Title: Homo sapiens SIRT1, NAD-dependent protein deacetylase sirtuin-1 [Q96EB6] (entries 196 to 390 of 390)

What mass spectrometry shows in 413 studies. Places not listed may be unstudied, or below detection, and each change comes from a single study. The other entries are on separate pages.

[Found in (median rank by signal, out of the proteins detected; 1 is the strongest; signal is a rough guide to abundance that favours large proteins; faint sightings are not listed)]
- osteoblasts; #4300 of 7100 (1 study)
- KM12SM cells; #4300 of 6700 (1 study)
- SW480 cells; #4500 of 7400 (6 studies, 1900 to 5900)
- SW1990 cells; #4400 of 7000 (1 study)
- telencephalic organoids; #4000 of 5900 (1 study)
- lung; #5200 of 9800 (2 studies, 4200 to 6300)
- A549 cells (Homo sapiens with Simian adenovirus Y25 with Severe acute respiratory syndrome coronavirus 2); #4200 of 6400 (1 study)
- 1BR3-hTERT cells; #4600 of 7400 (1 study)
- T-REx-293 cells; #5100 of 8900 (1 study)
- CD4+ T cells; #4800 of 7700 (2 studies, 4600 to 5100)
- AsPC-1 cells; #4500 of 6700 (1 study)
- OPM-2 cells; #5000 of 8100 (1 study)
- gastric cancer cell lines; #4800 of 7500 (1 study)
- MV4-11 cells; #5100 of 8400 (2 studies, 4800 to 5300)
- cultured cancer cells; #5100 of 8300 (1 study)
- iPSC-derived midbrain progenitor cells; #4500 of 6700 (1 study)
- prostate cancer organoids; #4700 of 7100 (1 study)
- MFM223 and MDA-MB-231 cells; #4600 of 6900 (1 study)
- H441 cells; #4900 of 7700 (2 studies, 4600 to 5200)
- SaOS-2 cells; #4700 of 7000 (1 study)
- Hep3B2.1-7 cells; #4600 of 6600 (1 study)
- LPS141 cells; #4600 of 6600 (1 study)
- ARPE-19 cells; #5200 of 8300 (1 study)
- HepG2 cells; #5200 of 8200 (9 studies, middle half 4500 to 5500)
- A431 cells; #5100 of 7900 (1 study)
- kidney tubular epithelial cells; #5600 of 9200 (1 study)
- U-87 MG cells; #5000 of 7400 (1 study)
- BT-20 cells; #5300 of 8100 (1 study)
- leukemic stem/progenitor cells; #5300 of 7800 (1 study)
- SK-MEL-2 cells; #5400 of 8000 (1 study)
- A-498 cells; #5200 of 7400 (1 study)
- HaCaT cells; #5500 of 8400 (3 studies, 2100 to 5700)
- prostate cancer cells; #6300 of 9600 (1 study)
- PSN1 cells; #6100 of 8900 (1 study)

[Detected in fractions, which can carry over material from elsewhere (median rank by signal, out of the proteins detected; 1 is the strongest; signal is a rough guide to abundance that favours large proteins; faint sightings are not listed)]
- Huh7 cells, cytoplasm; #960 of 5700 (1 study)
- K562 cells, NP-40-soluble fraction; #1500 of 5400 (1 study)

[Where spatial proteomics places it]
- cytosol; U2OS cells, Flp-In 293 cells, HEK293 cells, CFBE41o- cells, A549 cells
- nucleus; NCI-H1568 cells, NCI-H1975 cells, NCI-H2009 cells, NCI-H727 cells, SGBS preadipocytes
- nucleosol; HCC827 cells, MCF7 cells, NCI-H322 cells

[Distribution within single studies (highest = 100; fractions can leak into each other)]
- BT-549 cells 100, HCC1569 cells 59, MCF7 cells 58, LCC2 cells 56, down to HCC70 cells 35
- induced pluripotent stem cells 100, embryoid bodies 83, foreskin fibroblasts 33
- induced pluripotent stem cells 100, RKO cells 47, HT-29 cells 26
- embryonic stem cells 100, embryoid bodies 68, foreskin fibroblasts 47
- embryonic stem cells 100, embryoid bodies 49, foreskin fibroblasts 40
- COR-L24 cells 100, SU.86.86 cells 57, KYSE-270 cells 39, TT cells 38
- induced pluripotent stem cells 100, iPSC-derived endothelial cells 25
- HEK293T cells 100, Jurkat cells 66, SK-N-AS cells 46, CAL-33 cells 27
- K562 cells 100, LPS141 cells 91, NCI-H2030 cells 90, SK-MEL-147 cells 89, down to SK-MEL-2 cells 42
- PANC-1 cells 100, HPAC cells 58, MIA PaCa-2 cells 57, Panc 10.05 cells 45, down to AsPC-1 cells 24
- fractions of neural stem cells: cytosol 100, whole 81, nucleus 23
- fractions of HEK293T cells: whole 100, REEP5-positive ER membrane vesicles 70, microsomes 58
- fractions of MDA-MB-231 cells: large extracellular vesicles 100, small extracellular vesicles 97, motile vesicles 42, blebbisomes 23

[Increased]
- human BT-549 breast cancer cells vs human MCF-10A breast epithelial cells | BT-549 triple-negative breast cancer cells vs non-tumorigenic MCF-10A cells | 5.7x (n=9)
- human H9 embryonic stem cells grown on Matrigel after passage on mouse feeder fibroblasts | DAP5 shRNA knockdown vs non-targeting shRNA | 1.7x (n=4)
- laser-microdissected epithelial cells from human fallopian tube lesions and high-grade serous carcinoma | invasive carcinoma vs FOXJ1-negative epithelium | 1.6x (n=6)
- human induced pluripotent stem cells 201B7 vs human dermal fibroblasts HDF1388 in culture | iPSC 201B7 vs parental dermal fibroblasts | 5.2x (n=3)
- human K029A melanoma cells | chronic BRAF-inhibitor resistant vs parental, both DMSO-treated | 1.7x (n=3)
- early-stage non-small cell lung cancer tumours | large cell neuroendocrine carcinoma vs adenocarcinoma | 1.3x (n=10)
- human NCI-H1944 lung adenocarcinoma cells | IFN-γ (48 h) vs no IFN-γ, both with negative control siRNA | 1.4x (n=3)
- human PaTu-8902 pancreatic cancer cells | 5 uM brequinar (24 h) vs DMSO | 1.4x (n=3)
- human PaTu-8902 pancreatic cancer cells | 500 nM brequinar (7 days) vs DMSO | 1.5x (n=3)
- human PaTu-8902 pancreatic cancer cells | 5 uM brequinar (7 days) vs DMSO | 2.7x (n=3)
- human induced pluripotent stem cell-derived retinal pigment epithelium monolayers | 12 h after enzymatic dissociation vs undissociated monolayer | 1.6x (n=3)
- human induced pluripotent stem cell-derived retinal pigment epithelium monolayers | 48 h after enzymatic dissociation vs undissociated monolayer | 1.3x (n=3)
- human SH-SY5Y neuroblastoma cells | retinoic acid (7 days) vs vehicle | 1.8x (n=3)
- human SK-N-BE2 neuroblastoma cells | VZV infection (48 h) vs uninfected | 1.9x (n=12)
- human SK-N-BE2 neuroblastoma cells | VZV infection (30 h) vs uninfected | 1.7x (n=4)
- human SKOV3-IP1 ovarian cancer cells | 500 nM decitabine vs untreated | 2.7x (n=3)
- in vitro stimulated primary human T cells | chronic vs acute stimulation at day 6 | 3.4x (n=3)

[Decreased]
- human A549 lung adenocarcinoma cells | bleomycin (60 ug/mL, 72 h) vs DMSO control | 2x (n=5)
- human A549 lung carcinoma cells | cisplatin vs dimethylformamide vehicle | 1.6x (n=5)
- human A673 Ewing sarcoma cells with doxycycline-inducible EWSR1-FLI1 shRNA | doxycycline-induced EWSR1-FLI1 knockdown vs untreated | 2.1x (n=3)
- primary B cells isolated from human peripheral blood and cultured | EBV infection (7 days) vs uninfected | 1.3x (n=3)
- primary B cells isolated from human peripheral blood and cultured | EBV infection (14 days) vs uninfected | 1.6x (n=3)
- primary B cells isolated from human peripheral blood and cultured | EBV infection (28 days) vs uninfected | 1.8x (n=3)
- 10-week cortical organoids differentiated from human induced pluripotent stem cells vs human induced pluripotent stem cells (UCLiOO017-A-1 line) | cortical organoids (IDMA medium) vs undifferentiated iPSCs | 6.4x (n=3)
- embryoid bodies differentiated from human H9 embryonic stem cells vs human H9 embryonic stem cells | embryoid body differentiation vs undifferentiated stem cells | 1.5x (n=3)
- embryoid bodies differentiated from human HS980 embryonic stem cells vs human HS980 embryonic stem cells | embryoid body differentiation vs undifferentiated stem cells | 2x (n=3)
- human EW-22 Ewing sarcoma cells with doxycycline-inducible EWSR1-FLI1 shRNA | doxycycline-induced EWSR1-FLI1 knockdown vs untreated | 1.7x (n=3)
- human HEK293 Flp-In T-REx cells | ATP5MG-tFT expression vs no fusion protein | quantified only in no fusion (n=4)
- human HEK293T cells | miR-34a vs negative control siRNA | 1.5x (n=5)
- human HEK293T cells | abasic-modified miR-34a vs negative control siRNA | 1.3x (n=5)
- CD34-positive hematopoietic stem cells from mobilized peripheral blood of healthy donors, expanded in vitro | 14 days on 2D polystyrene vs day 0 | 2.3x (n=4)
- CD34-positive hematopoietic stem cells from mobilized peripheral blood of healthy donors, expanded in vitro | 14 days on 3D PDMS scaffolds vs day 0 | 2.1x (n=4)
- human HMC3 microglial cells | narciclasine (24 h) vs DMSO | 1.6x (n=3)
- human HMC3 microglial cells | Torin2 (24 h) vs DMSO | 1.9x (n=3)
- human HT29 colorectal cancer cells | PHD2 and GSTP1 double knockout vs control | 1.6x (n=3)
- NP-40-insoluble fraction of human IMR90 lung fibroblasts | replicative senescent vs proliferative | 1.9x (n=4)
- NP-40-insoluble fraction of human IMR90 lung fibroblasts | replicative senescent vs proliferative, both ATP-supplemented | 2x (n=4)
- NP-40-soluble fraction of human IMR90 lung fibroblasts | replicative senescent vs proliferative | 1.8x (n=4)
- NP-40-soluble fraction of human IMR90 lung fibroblasts | replicative senescent vs proliferative, both ATP-supplemented | 2.1x (n=4)
- total lysate of human IMR90 lung fibroblasts | replicative senescent vs proliferative | 1.6x (n=4)
- proliferative early-passage human IMR90 lung fibroblasts | Inflachromene (5 days) vs untreated | 2.8x (n=3)
- proliferative early-passage human IMR90 lung fibroblasts | serum starvation (0.01% FBS, 1 day) vs complete medium | 1.9x (n=3)
- human IMR90 lung fibroblasts | replicative senescence vs proliferative cells | 2x (n=4)
- human IMR90 lung fibroblasts | replicative senescence vs proliferative | 1.6x (n=4)
- induced hepatocytes differentiated from human iPSCs in culture vs human induced pluripotent stem cells | induced hepatocytes vs iPSCs, both control | quantified only in iPSC control (n=5)
- day-12 induced neurons derived from human H9 embryonic stem cells | ATG12 knockout vs wild type | 1.4x (n=3)
- human iPSC-derived cardiomyocytes | day 60 vs day 5 of maturation, wild type | 5x (n=3)
- human iPSC-derived endothelial cells vs human induced pluripotent stem cells | iPSC-derived endothelial cells (day 21) vs undifferentiated iPSCs | 3.8x (n=3)
- human induced pluripotent stem cells differentiated into keratinocytes in culture | day 17 of differentiation vs day 0 | 4.4x (n=5)
- human KOLF2.1J iPSCs differentiated into neurons in culture | day 7 of neuronal differentiation vs undifferentiated iPSCs | 2.1x (n=5)
- human KOLF2.1J iPSCs differentiated into neurons in culture | day 10 of neuronal differentiation vs undifferentiated iPSCs | 2.3x (n=5)
- human KOLF2.1J iPSCs differentiated into neurons in culture | day 14 of neuronal differentiation vs undifferentiated iPSCs | 2.9x (n=5)
- human KOLF2.1J iPSCs differentiated into neurons in culture | day 21 of neuronal differentiation vs undifferentiated iPSCs | 3.9x (n=5)
- human KOLF2.1J iPSCs differentiated into neurons in culture | day 28 of neuronal differentiation vs undifferentiated iPSCs | 6.6x (n=5)
- human NGN3-inducible iPSC-derived neurons (NGN3m line) differentiated in culture | day 3 vs day 0 of doxycycline-induced NGN3 differentiation | 1.9x (n=3)
- human NGN3-inducible iPSC-derived neurons (NGN3m line) differentiated in culture | day 5 vs day 0 of doxycycline-induced NGN3 differentiation | 3.9x (n=3)
- human NGN3-inducible iPSC-derived neurons (NGN3m line) differentiated in culture | day 5 vs day 3 of doxycycline-induced NGN3 differentiation | 2x (n=3)
- human Ff-I01 iPSCs differentiated into hepatocyte-like cells in 2D culture | day 4 of differentiation vs day 0 iPSCs | 1.8x (n=2)
- human Ff-I01 iPSCs differentiated into hepatocyte-like cells in 2D culture | day 7 of differentiation vs day 0 iPSCs | 1.6x (n=3)
- human Ff-I01 iPSCs differentiated into hepatocyte-like cells in 2D culture | day 9 of differentiation vs day 0 iPSCs | 1.6x (n=3)
- human Ff-I01 iPSCs differentiated into hepatocyte-like cells in 2D culture | day 11 of differentiation vs day 0 iPSCs | 2.4x (n=3); this study has 3 more such comparisons
- human K562 cells with SNORD98 gene inactivated | PMA vs untreated, in SNORD98-inactivated cells | 2x (n=4)
- human K562 cells with SNORD91A gene inactivated | PMA vs untreated, in SNORD91A-inactivated cells | 1.7x (n=4)
- human LUHMES cells differentiated towards neurons in culture | day 15 of differentiation vs day 0, wild type | 1.9x (n=3)
- human MDA-MB-231 breast cancer cells | palbociclib (7 days) vs DMSO, in serum-containing medium | 2.9x (n=2)
- human MDA-MB-231 breast cancer cells | palbociclib (7 days) vs DMSO, serum-free medium for the last 24 h | 2.4x (n=3)
- human MDA-MB-231 triple-negative breast cancer cells | radioresistant vs parental (radiosensitive) | 2.1x (n=3)
- 3D neural stem cell spheroids derived from human SBAD2 iPSCs by neural induction vs human SBAD2 induced pluripotent stem cells | day 21 neural stem cells vs day 0 iPSCs | quantified only in hiPSC D0 (n=5)
- pancreatic cells differentiated in vitro from human embryonic stem cell line HUES8 | day 59 duct-like organoids vs day 13 pancreatic progenitors | 1.6x (n=3)
- human ReNcell neural stem cells differentiated into neurons | day 3 vs day 0 of neuronal induction, 2D culture | 1.6x (n=2)
- human ReNcell neural stem cells differentiated into neurons | day 8 vs day 0 of neuronal induction, 2D culture | 2.3x (n=2)
- human ReNcell neural stem cells differentiated into neurons | day 18 vs day 0 of neuronal induction, 2D culture | 2.4x (n=2)
- human SH-SY5Y neuroblastoma cells | retinoic acid in 10% FBS for 6 days vs undifferentiated | 1.8x (n=3)
- human SH-SY5Y neuroblastoma cells | retinoic acid then retinoic acid plus TPA in 10% FBS for 6 days vs undifferentiated | 2.1x (n=3)
- human SH-SY5Y neuroblastoma cells | retinoic acid in 3% FBS for 6 days vs undifferentiated | 2x (n=3)
- human SH-SY5Y neuroblastoma cells | retinoic acid then retinoic acid plus TPA in 3% FBS for 6 days vs undifferentiated | 1.7x (n=3)
- human SH-SY5Y neuroblastoma cells | differentiation for 10 days vs undifferentiated, wild type | 2.6x (n=3)
- human naive pluripotent stem cells differentiated in 2D culture toward trophectoderm | 2% DMSO vs N2B27 medium without DMSO | 2.4x
- human WI-38 fibroblast cells | aging vs control | 3.8x

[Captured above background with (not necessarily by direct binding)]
- anti-p62 immunoprecipitates from human A549 cells vs IgG control immunoprecipitates from human A549 cells | p62 pull-down vs IgG control, untreated cells | quantified only in p62 IP untreated (n=4)
- streptavidin pull-downs of biotinylated proteins from human AD-293 cells transiently expressing BirA* fusions, grown with biotin | BirA*-TLK2 pull-down vs BirA* alone | 2.6x (n=9)
- anti-V5 pull-downs from human COV318 ovarian cancer cells | V5-CT45 pull-down vs V5 alone | quantified only in COV318 V5-CT45 (n=3)
- His-tag pull-downs from cultured human cells | His-VAPA pull-down vs His-GFP alone | 7.2x (n=4)
- streptavidin BioID pull-downs from human HEK293 T-REx Flp-In cells | BirA*-ALKBH5 pull-down vs BirA* alone | quantified only in ALKBH5 bait (n=3)
- streptavidin BioID pull-downs from human HEK293 T-REx Flp-In cells | METTL3-BirA* (C-terminal) pull-down vs NLS-BirA* | 2.2x (n=4)
- chromatin immunoprecipitates from doxycycline-induced human H9-TCF7L1 embryonic stem cells | anti-FLAG (FLAG-TCF7L1) pull-down vs IgG control | 9x (n=3)
- Sec61b pull-downs from human HEK293 cells | wild-type Sec61b pull-down vs control pull-down | 38x (n=2)
- Sec61b pull-downs from human HEK293 cells | wild-type Sec61b pull-down with ER stress-inducing drug vs control pull-down | 48x (n=2)
- anti-FLAG pull-downs from human HEK293 cells stably expressing FLAG-HA-tagged proteins | KAT6A wild-type pull-down vs GFP alone | quantified only in KAT6A wild-type (n=2)
- streptavidin pull-downs from human HEK293 cells | BirA*Flag-tLT330 pull-down vs BirA*Flag alone | 7.4x (n=3)
- streptavidin pull-downs from human HEK293 cells | tLT330-BirA*Flag pull-down vs BirA*Flag alone | 8x (n=3)
- streptavidin pull-downs from human HEK-293 cells expressing AP-ubiquitin and BirA constructs | BirA-RAD18 vs BirA control, both UV-exposed with biotin | 2.4x (n=3)
- GFP-Trap pull-downs from nuclear-enriched extracts of human HEK293 Flp-In T-REx cells | eGFP-FAN1 pull-down vs parental cells without GFP-FAN1 | quantified only in eGFP-FAN1 bait (n=4)
- streptavidin pull-downs of biotinylated proteins from human HEK293 Flp-In cells expressing TurboID-RNF10 vs streptavidin pull-downs of biotinylated proteins from human HEK293 Flp-In cells expressing TurboID-eGFP | TurboID-RNF10 (24 h) pull-down vs TurboID-eGFP (6 h induction) pull-down | 6.1x (n=3)
- Strep affinity pull-downs from human HEK293T cells | TwinStrep-AMPK alpha1 pull-down vs vector control pull-down | 24x (n=3)
- Strep-Tactin pull-downs from human HEK293T cell lysate | H1.2 pull-down vs empty beads | quantified only in H1.2 (n=3)
- Strep-Tactin pull-downs from human HEK293T cell lysate | ubiquitin pull-down vs empty beads | quantified only in ubiquitin (n=3)
- BioID streptavidin pull-downs from human HEK293T cells | TRMT112-BirA* pull-down vs BirA* alone | 3.1x (n=5)
- streptavidin pull-downs of biotinylated proteins from human HEK293T cells expressing miniTurbo fusions | MAFG miniTurbo pull-down (DMSO) vs NLS-miniTurbo control | quantified only in MAFG DMSO (n=2)
- anti-GFP pull-downs from human HEK293T cells | GFP-PP1-NIPP1 pull-down vs GFP alone | quantified only in GFP-PP1-NIPP1 (n=3)
- RNA-binding protein pull-downs from human Jurkat T cells co-incubated with EVs from RBE cells | EV RNA-tagged pull-down vs control, 3 h co-incubation | 3.6x (n=3)
- neutravidin pull-downs of biotinylated proteins from human NB4 cells expressing BirA ligase | C/EBPα p42-BirA vs BirA alone | 12x (n=8)
- neutravidin pull-downs of biotinylated proteins from human NB4 cells expressing BirA ligase | C/EBPα p30-BirA vs BirA alone | 17x (n=4)
- anti-V5 pull-downs from human OVCAR5 ovarian cancer cells | V5-CT45 pull-down vs V5 alone | quantified only in OVCAR5 V5-CT45 (n=3)
- anti-CHD1 RIME pull-downs of cross-linked chromatin from human prostate cancer cells vs anti-IgG RIME pull-downs of cross-linked chromatin from human prostate cancer cells | CHD1 pull-down vs IgG control | quantified only in CHD1 IP (n=2)

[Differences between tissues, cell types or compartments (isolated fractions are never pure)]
- Homo sapiens | fibroblasts vs iPSCs | 3x lower (n=3)
- Homo sapiens | foreskin fibroblasts vs H9 embryonic stem cells | 2.1x lower (n=3)
- Homo sapiens | foreskin fibroblasts vs HS980 embryonic stem cells | 2.5x lower (n=3)
- human HEK293T cells expressing cleavable epitope-tagged REEP5 | microsomes vs cell lysate | 1.7x lower (n=3)
- human HEK293T cells expressing cleavable epitope-tagged SEC61b | microsomes vs cell lysate | 2x lower (n=3)
- Homo sapiens | HepG2 cells vs PH5CH hepatocytes | 1.7x lower (n=3)
- Homo sapiens | HT-29 cells vs iPSCs | 3.8x lower (n=3)
- extracellular vesicles from human MDA-MB-231 breast cancer cells | MoVes vs small EVs | 2.2x lower (n=3)
- human neural stem cells | nucleus vs whole cell input | 3.2x lower (n=4)
- human neural stem cells | nucleus vs cytosol | 4.1x lower (n=4)
- Homo sapiens | RKO cells vs iPSCs | 2.1x lower (n=3)

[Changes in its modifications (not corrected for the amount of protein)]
- K610 acetylation (Q96EB6): human HAP1 cells | MS-275 (3 µM, 6 h) vs untreated | 1.4x lower (n=3)
- S14 phosphorylation (Q96EB6): human HMEC-1 microvascular endothelial cells | calcium ionophore-derived EVs (30 min) vs PBS | 2x lower (n=3)
- S14 phosphorylation (Q96EB6): human Jurkat T cells | activation for 18 h vs unstimulated | 1.6x lower (n=3)
- S14 phosphorylation (Q96EB6): human OVCAR5 ovarian cancer cells | cisplatin for 24 h vs untreated, V5-CT45 cells | 1.7x lower (n=4)
- S14 phosphorylation (Q96EB6): human pluripotent stem cells differentiating into cerebral organoids | 8 days vs 0 min of differentiation | 1.3x lower (n=4)
- S169 phosphorylation (Q96EB6): human SW-480 colorectal adenocarcinoma cells | LB-100 (4 µM, 12 h) vs untreated | 1.5x lower (n=4)
- S26 phosphorylation (Q96EB6): differentiated human SGBS adipocytes at day 12 | 2 µM rosiglitazone vs solvent control | 2.4x higher (n=4)
- S26 phosphorylation (Q96EB6): differentiated human SGBS adipocytes at day 12 vs human SGBS preadipocytes | differentiated adipocytes (solvent) vs preadipocytes | 2.4x lower (n=4)
- S27 phosphorylation (Q96EB6): human NCI-H358 lung cancer cells | MRTX1257 (24 h) vs DMSO | 1.4x higher (n=4)
- S27 phosphorylation (Q96EB6): human MCF7 breast cancer cells | long-term oestrogen deprivation (LTED) vs estradiol-supplemented wild type | 2.8x lower (n=3)
- S27 phosphorylation (Q96EB6): human skin-derived mast cells cultured from skin | SCF (30 min) vs untreated | 1.6x lower (n=3)
- S27 phosphorylation (Q96EB6): human skin-derived mast cells cultured from foreskin tissue | SCF (30 min) vs untreated | 1.6x lower (n=3)
- S47 phosphorylation (Q96EB6): human OVCAR5 ovarian cancer cells | cisplatin for 24 h vs untreated, V5 control cells | 1.8x higher (n=4)
- S47 phosphorylation (Q96EB6): human retinal pigment epithelial cells | okadaic acid vs untreated | 1.3x lower (n=3)
- S47 phosphorylation (Q96EB6): human RPE-1 retinal pigment epithelial cells | DYRK1A(WT)-SFB overexpression vs parental | 1.4x lower (n=4)
- S47 phosphorylation (Q96EB6): human RPE-1 retinal pigment epithelial cells | kinase-dead DYRK1A(K188R)-SFB vs wild-type DYRK1A-SFB overexpression | 1.6x higher (n=4)
- S47 phosphorylation (Q96EB6): differentiated human SGBS adipocytes at day 12 | 2 µM rosiglitazone vs solvent control | 1.5x lower (n=4)
- S47 phosphorylation (Q96EB6): human pluripotent stem cells differentiating into cerebral organoids | 8 days vs 0 min of differentiation | 1.6x lower (n=4)
- S539 phosphorylation (Q96EB6): human OVCAR5 ovarian cancer cells | cisplatin for 24 h vs untreated, V5 control cells | 2.5x higher (n=4)
- S569 phosphorylation (Q96EB6): human pluripotent stem cells differentiating into cerebral organoids | 4 days vs 0 min of differentiation | 1.9x lower (n=4)
- S569 phosphorylation (Q96EB6): human pluripotent stem cells differentiating into cerebral organoids | 8 days vs 0 min of differentiation | 2.5x lower (n=4)
- S590 phosphorylation (Q96EB6): human DLD-1 cells | 10% serum (10 min) vs untreated | 2.4x higher (n=4)
- T530 phosphorylation (Q96EB6): human DLD-1 cells | 10% serum (10 min) vs untreated | 3.1x higher (n=4)
- T614 phosphorylation (Q96EB6): human RPE-1 retinal pigment epithelial cells | DYRK1A(WT)-SFB overexpression vs parental | 1.4x lower (n=4)
- T614 phosphorylation (Q96EB6): human RPE-1 retinal pigment epithelial cells | kinase-dead DYRK1A(K188R)-SFB vs wild-type DYRK1A-SFB overexpression | 1.5x higher (n=4)
- T719 phosphorylation (Q96EB6): human retinal pigment epithelial cells | okadaic acid vs untreated | 1.4x lower (n=3)
- T719 phosphorylation (Q96EB6): human pluripotent stem cells differentiating into cerebral organoids | 8 days vs 0 min of differentiation | 1.4x lower (n=4)